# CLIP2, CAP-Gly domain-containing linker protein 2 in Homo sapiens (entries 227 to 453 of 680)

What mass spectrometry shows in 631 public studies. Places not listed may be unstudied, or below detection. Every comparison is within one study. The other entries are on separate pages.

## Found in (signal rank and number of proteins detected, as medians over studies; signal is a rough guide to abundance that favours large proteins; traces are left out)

* glioma stem cells	#2800 of 8500 (2 studies, 1600 to 4000)
* HaCaT cells	#2500 of 7100 (4 studies, 1700 to 2900)
* MDA-MB-231 cells	#2400 of 6400 (15 studies, middle half 1600 to 3100)
* HFF-1 cells (Homo sapiens with Human betaherpesvirus 5)	#2100 of 5100 (1 study)
* RD cells	#2700 of 7700 (2 studies, 2100 to 3200)
* C1R cells	#1400 of 2200 (1 study)
* lung microvascular endothelial cells	#2100 of 4600 (1 study)
* Huh1 cells	#2400 of 5900 (2 studies, 1300 to 3400)
* A549-hACE2 cells	#2500 of 6700 (1 study)
* trigeminal ganglion	#1500 of 2300 (1 study)
* SW1990 cells	#2600 of 7000 (1 study)
* aortic endothelial cells	#2900 of 8600 (1 study)
* brain endothelial cells	#2900 of 8500 (1 study)
* coronary artery smooth muscle cells	#1900 of 3800 (1 study)
* pancreas	#2500 of 6200 (3 studies, 1200 to 3500)
* blood outgrowth endothelial cells	#2800 of 8300 (1 study)
* HepAD38 cells	#2100 of 4400 (1 study)
* dental pulp stem cells	#2100 of 4400 (1 study)
* hTERT RPE-1 cells	#2800 of 7800 (2 studies, 1700 to 3800)
* foreskin fibroblasts	#1700 of 3000 (3 studies, 810 to 2000)
* hESC-derived organoids	#2700 of 7200 (1 study)
* A549-hACE2 cells (Homo sapiens with Severe acute respiratory syndrome coronavirus 2)	#2600 of 6700 (1 study)
* HFF-1 cells	#2200 of 4700 (4 studies, 1400 to 2600)
* pancreatic stroma	#2300 of 5300 (1 study)
* testis	#2000 of 3900 (2 studies, 410 to 3600)
* HLE-B3 cells	#2200 of 4600 (1 study)
* RS4;11 cells	#2500 of 5800 (1 study)
* colorectal tumor	#2300 of 5100 (4 studies, 620 to 3800)
* Caco-2 cells (Homo sapiens with Severe acute respiratory syndrome coronavirus 2)	#2300 of 5200 (3 studies, 2200 to 3600)
* dermal fibroblasts	#2500 of 5800 (7 studies, 1200 to 3800)
* lymphoma cell lines	#3100 of 9100 (1 study)
* KCNR cells	#3000 of 8700 (1 study)
* subcutaneous adipose tissue	#2100 of 3900 (1 study)
* U937 cells	#2700 of 6800 (2 studies, 1900 to 3500)
* pancreatic islets	#2200 of 4700 (3 studies, 1800 to 4200)
* Huh7 cells	#2800 of 7300 (8 studies, middle half 1800 to 3500)
* RKO cells	#2800 of 7300 (3 studies, 1600 to 3700)
* ERα-CALUX cells	#2300 of 4700 (1 study)
* DAOY cells	#2500 of 5900 (2 studies, 2000 to 3100)
* medulla oblongata	#1800 of 2900 (1 study)
* liver sinusoidal endothelial cells	#2700 of 6800 (1 study)
* SK-MEL-2 cells	#3000 of 8000 (1 study)
* bone marrow mesenchymal stromal cells	#2500 of 5800 (1 study)
* pericytes (Homo sapiens with Severe acute respiratory syndrome coronavirus 2)	#2700 of 6500 (1 study)
* NB1 cells	#3100 of 8300 (2 studies, 2100 to 4000)
* ventricular zone	#1700 of 2600 (1 study)
* neuroepithelial stem cells	#1900 of 3200 (1 study)
* KM12SM cells	#2800 of 6700 (1 study)
* kidney organoids	#2000 of 3500 (1 study)
* PSN1 cells	#3200 of 8900 (1 study)
* BJ fibroblasts	#1700 of 2500 (1 study)
* pericytes (Homo sapiens with Human immunodeficiency virus 1 with Severe acute respiratory syndrome coronavirus 2)	#2800 of 6500 (1 study)
* SaOS-2 cells	#2900 of 7000 (1 study)
* A549-ACE2 cells (Homo sapiens with Severe acute respiratory syndrome coronavirus 2)	#2700 of 6000 (2 studies, 1400 to 4000)
* A549-ACE2 cells	#2700 of 6000 (2 studies, 1500 to 3900)
* microglia	#3000 of 7200 (1 study)
* brain organoids (Homo sapiens with Oropouche virus)	#2500 of 5200 (1 study)
* SW480 cells	#2900 of 6900 (7 studies, 1900 to 4200)
* U1 cells (Homo sapiens with Human immunodeficiency virus 1)	#2800 of 6400 (1 study)
* Patu-T cells	#1800 of 2800 (1 study)
* tumor	#2800 of 6200 (1 study)
* glioblastoma primary cells	#2000 of 3200 (1 study)
* OKF6/TERT1 cells	#2300 of 4100 (1 study)
* liver	#2500 of 4900 (4 studies, 350 to 4100)
* blastocyst	#2700 of 5800 (1 study)
* MNT-1 cells	#2700 of 5800 (2 studies, 2400 to 3000)
* endothelial cells	#2300 of 4300 (1 study)
* umbilical vein endothelial cells	#2700 of 5600 (2 studies, 1400 to 3900)
* A375 cells	#3100 of 7400 (6 studies, 2200 to 4700)
* K029A cells	#2900 of 6600 (1 study)
* H4 cells	#2600 of 5100 (1 study)
* DKFZ-BT40 cells	#2700 of 5600 (1 study)
* MRC-5 cells	#2100 of 3500 (1 study)
* cultured adipocytes	#2800 of 6000 (1 study)
* iPSC-derived endothelial cells	#3000 of 6700 (1 study)
* pericytes	#2900 of 6500 (1 study)
* astrocytes (Homo sapiens with Severe acute respiratory syndrome coronavirus 2)	#2700 of 5600 (1 study)
* mammary epithelial and breast cancer cell lines	#2400 of 4300 (1 study)
* A431/CCKBR cells	#2200 of 3500 (1 study)
* HUVEC	#3400 of 8500 (3 studies, 2300 to 3800)
* IMR-90 cells	#3200 of 7500 (1 study)
* bone marrow stromal stem cells	#2200 of 3700 (1 study)
* anterior lens capsule	#2700 of 5500 (1 study)
* KM12 cells	#2700 of 5500 (2 studies, 2600 to 2800)
* A549 cells	#3100 of 7200 (17 studies, middle half 2200 to 3700)
* DLD-1 cells	#3500 of 8900 (3 studies, 3100 to 5000)
* Jurkat cells	#3200 of 7500 (3 studies, 2100 to 5200)
* dentate gyrus	#2600 of 4900 (1 study)
* dermal lymphatic endothelial cells	#2500 of 4600 (1 study)
* U2OS cells	#3100 of 7000 (10 studies, middle half 2700 to 3800)
* Calu-3 cells (Homo sapiens with Severe acute respiratory syndrome coronavirus 2)	#3200 of 7400 (3 studies, 1700 to 4600)
* iPS cells	#3200 of 7100 (2 studies, 2500 to 3800)
* hepatic stellate cells	#3000 of 6400 (1 study)
* kidney tubules	#2600 of 5000 (1 study)
* iPSC-derived midbrain progenitor cells	#3100 of 6700 (1 study)
* luminal progenitor cells	#2900 of 5800 (1 study)
* HCT116 cells	#3000 of 6100 (18 studies, middle half 2000 to 3300)
* KM12C cells	#3100 of 6800 (1 study)
* thoracic aorta	#3100 of 6800 (1 study)
* astrocytes	#2600 of 4800 (2 studies, 2100 to 3200)
* MDA-MB-468 cells	#3600 of 8800 (2 studies, 3000 to 4200)
* peripheral blood leukemia cells	#2900 of 5600 (3 studies, 2600 to 3000)
* HBEC3-KT cells	#2600 of 4600 (1 study)
* exocrine pancreas	#3000 of 5800 (2 studies, 2100 to 3800)
* lung	#3600 of 8800 (3 studies, 930 to 3900)
* MAST109 cells	#3600 of 8700 (1 study)
* WaGa cells (Homo sapiens with Merkel cell polyomavirus)	#2500 of 4200 (1 study)
* MIA PaCa-2 cells	#3000 of 6100 (7 studies, 1600 to 4800)
* RCC4 cells	#3100 of 6300 (1 study)
* bronchial epithelial cells	#2900 of 5500 (1 study)
* SUM159PT cells	#2900 of 5600 (3 studies, 1600 to 3400)
* LPS141 cells	#3600 of 8200 (1 study)
* astrocytes (Homo sapiens with Human immunodeficiency virus 1 with Severe acute respiratory syndrome coronavirus 2)	#3000 of 5600 (1 study)
* myotubes	#2700 of 4800 (1 study)
* limbal epithelial stem cells	#2500 of 4100 (1 study)
* gastric cancer cell lines	#3400 of 7500 (1 study)
* JSQ-3 cells	#2300 of 3300 (1 study)
* SW48 cells	#2300 of 3400 (1 study)
* iPSC-derived macrophages	#2900 of 5300 (3 studies, 1900 to 4000)
* keratinocytes	#2500 of 4000 (3 studies, 2300 to 2700)
* cholangiocytes	#3500 of 7500 (1 study)
* SNU-387 cells	#3200 of 6300 (2 studies, 3000 to 3400)
* placenta barrier model	#3400 of 7000 (1 study)
* HPNE cells	#2800 of 4900 (1 study)
* HK-2 cells (Homo sapiens with Severe acute respiratory syndrome coronavirus 2)	#2700 of 4300 (1 study)
* monocyte-derived macrophages	#3100 of 5800 (5 studies, 800 to 4700)
* WM239A cells	#3500 of 7200 (1 study)
* EBC-1 cells	#3400 of 7100 (1 study)
* pancreatic cancer cells	#3500 of 7000 (2 studies, 3100 to 3900)
* adrenal gland	#3400 of 6900 (2 studies, 2700 to 4200)
* THP-1 cells	#3500 of 7100 (1 study)
* cultured cancer cells	#3800 of 8300 (1 study)
* SK-N-BE(2) cells	#3400 of 6800 (2 studies, 3100 to 3700)
* melanoma	#3600 of 7400 (2 studies, 2000 to 5200)
* trophectoderm-like cells	#3900 of 8600 (1 study)
* SU.86.86 cells	#3700 of 7900 (1 study)
* HAP1 cells	#3600 of 7600 (3 studies, 3200 to 4700)
* monocyte-derived mature dendritic cells (Homo sapiens with Human alphaherpesvirus 1)	#2600 of 3900 (1 study)
* bronchial epithelial cells (Homo sapiens with Severe acute respiratory syndrome-related coronavirus)	#3100 of 5400 (1 study)
* Ewing sarcoma cells	#3600 of 7300 (1 study)
* EA.hy926 cells	#3700 of 7900 (2 studies, 3100 to 4400)
* HepG2 cells	#3700 of 7800 (11 studies, middle half 3100 to 4200)
* Mast97 cells	#3900 of 8700 (1 study)
* A375R cells	#3200 of 5600 (1 study)
* monocyte-derived mature dendritic cells (Homo sapiens with Human alphaherpesvirus 2)	#2600 of 3800 (1 study)
* OCI-AML3 cells	#2900 of 4500 (2 studies, 1700 to 4000)
* NB4 cells	#3300 of 6000 (1 study)
* MCF10A cells	#3900 of 8400 (2 studies, 2900 to 4900)
* bronchial epithelial cells (Homo sapiens with Severe acute respiratory syndrome coronavirus 2)	#3200 of 5400 (1 study)
* induced pluripotent stem cells	#3900 of 7800 (12 studies, middle half 2800 to 4800)
* UT-7 cells	#3400 of 5900 (1 study)
* SK-MEL-147 cells	#4000 of 8000 (1 study)
* kidney tubulointerstitium	#3700 of 6800 (1 study)
* BT-549 cells	#3700 of 7000 (3 studies, 2200 to 4400)
* H9 embryonic stem cells	#3000 of 4600 (1 study)
* peripheral blood AML blasts	#3400 of 5500 (1 study)
* lung tumor	#3400 of 5700 (2 studies, 2900 to 3900)
* Caco-2 cells	#3700 of 6800 (3 studies, 740 to 3800)
* MCF-7 cells	#3600 of 6100 (4 studies, 1900 to 5100)
* LS1034 cells	#4000 of 7900 (1 study)
* NT2-D1 cells	#3300 of 5000 (1 study)
* PNT1A cells	#3400 of 5300 (1 study)
* proximal tubular epithelial cells	#3700 of 6400 (1 study)
* breast	#3600 of 5900 (3 studies, 1400 to 4100)
* A549 cells (Homo sapiens with Influenza B virus)	#3400 of 5300 (1 study)
* HT-29 cells	#4600 of 9100 (3 studies, 3900 to 6300)
* Calu-3 cells	#4200 of 7400 (2 studies, 3900 to 4500)
* ovarian tumor	#4000 of 6800 (2 studies, 3500 to 4500)
* K562 cells	#4300 of 7700 (2 studies, 3900 to 4800)
* stem cell-derived cerebral organoids	#3700 of 5600 (1 study)
* aortic smooth muscle cells	#3600 of 5300 (1 study)
* DKFZ-BT66 cells	#3700 of 5700 (1 study)
* skin tumor	#4000 of 6500 (1 study)
* HT-1080 cells	#4500 of 8200 (1 study)
* tumor pericytes	#3800 of 5600 (1 study)
* kidney cortex	#4000 of 6200 (1 study)
* SW1463 cells	#4700 of 8600 (1 study)
* KG-1a cells	#4000 of 6000 (1 study)
* A549-ACE2 cells (Homo sapiens with Severe acute respiratory syndrome-related coronavirus)	#3900 of 5700 (1 study)
* SKOV3-IP1 cells	#4100 of 6300 (1 study)
* articular chondrocytes	#4400 of 7200 (1 study)
* MV4-11 cells	#4800 of 8400 (2 studies, 4500 to 5100)
* cultured breast cell line	#4400 of 6900 (1 study)
* HEK293 cells	#4800 of 8200 (5 studies, 2400 to 5900)
* BLM cells	#4700 of 7700 (1 study)
* NCI-H2030 cells	#4800 of 7900 (1 study)
* HEK293T cells	#4900 of 8500 (5 studies, 2800 to 5900)
* liver spheroids	#4100 of 5900 (1 study)
* MFM223 and MDA-MB-231 cells	#4500 of 6900 (1 study)
* VL-17A cells	#4200 of 6100 (1 study)
* liver metastasis	#4600 of 7000 (1 study)
* T47D cells	#4700 of 6900 (1 study)
* endothelial colony forming cells	#5100 of 8300 (1 study)
* breast tumor	#4600 of 6700 (1 study)
* iPSC-derived cardiac cells	#4800 of 6800 (1 study)
* LP-1 cells	#5300 of 8100 (1 study)

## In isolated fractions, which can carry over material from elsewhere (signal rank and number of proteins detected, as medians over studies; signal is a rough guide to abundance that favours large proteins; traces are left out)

* cerebral cortex, synaptoneurosomes	#320 of 5400 (1 study)
* spinal cord, synaptoneurosomes	#330 of 5500 (1 study)
* fibroblasts, organelles	#410 of 6700 (1 study)
* fibroblasts, organelles (Homo sapiens with Murine respirovirus)	#430 of 6700 (1 study)
* hippocampus, lysis buffer extract	#380 of 4300 (1 study)
* hippocampus, RIPA buffer extract	#470 of 4200 (1 study)
* fibroblasts, cytosol	#680 of 6100 (1 study)
* fibroblasts, cytosol (Homo sapiens with Murine respirovirus)	#700 of 5900 (1 study)
* brain, sarkosyl-insoluble fraction	#500 of 2500 (1 study)
* Huh7 cells, cytoplasm	#800 of 5700 (1 study)
* pancreatic cancer cell lines, cell surface	#640 of 3600 (1 study)
* angular gyrus, sarkosyl-insoluble fraction	#1100 of 7500 (1 study)
* white matter, extracellular vesicles	#740 of 3500 (1 study)
* fetal cortex cerebroids, cellular CHAPS-soluble fraction	#660 of 2700 (1 study)
* brain white matter, myelin	#900 of 4600 (1 study)
* retina, RIPA buffer extract	#1100 of 4600 (1 study)
* iPSC-derived motor neurons, synaptosomes	#910 of 3300 (1 study)
* retina, lysis buffer extract	#1200 of 4400 (1 study)
* fibroblasts, nucleus (Homo sapiens with Murine respirovirus)	#1600 of 6600 (1 study)
* fibroblasts, nucleus	#1600 of 6600 (1 study)
* engineered vascular tissue, soluble extract	#1900 of 8100 (1 study)
* engineered vascular tissue, ECM-enriched extract (guanidine)	#2300 of 7800 (1 study)

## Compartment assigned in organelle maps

* nucleus (UniProt gives cytoplasm and cytoskeleton)	U2OS cells, HEK293 cells, CFBE41o- cells
* cytosol	NCI-H1975 cells, iNeurons
* cytosol, including cytoskeleton	HCC827 cells

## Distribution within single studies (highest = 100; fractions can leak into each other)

* central nervous system cancer cell lines 100, autonomic ganglia cancer cell lines 81, kidney cancer cell lines 80, stomach cancer cell lines 61, down to breast cancer cell lines 30
* HCC1187 cells 100, HCC1569 cells 28, HCC1954 cells 24, HCC1937 cells 21, down to LCC2 cells 13
* MDA-MB-157 cells 100, SUM149PT cells 63, HCC1143 cells 42, HCC38 cells 42, down to T47D cells 21
* MDA-MB-468 cells 100, MDA-MB-231 cells 84, HCC1937 cells 83, SUM185PE cells 57, down to HCC2157 cells 38
* cortical neurons 100, neural progenitor cells 24
* foreskin fibroblasts 100, embryoid bodies 49, induced pluripotent stem cells 35